# Danio rerio nppa Natriuretic peptide A [ENSDARP00000108691]

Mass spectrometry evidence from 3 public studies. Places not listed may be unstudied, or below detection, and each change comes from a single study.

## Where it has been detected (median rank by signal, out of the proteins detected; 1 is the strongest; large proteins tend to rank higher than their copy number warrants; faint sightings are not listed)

atrium: no. 47 of 5300 (1 study)
heart atrium: no. 29 of 830 (1 study)
ventricle: no. 320 of 5000 (1 study)
heart: no. 160 of 1200 (1 study)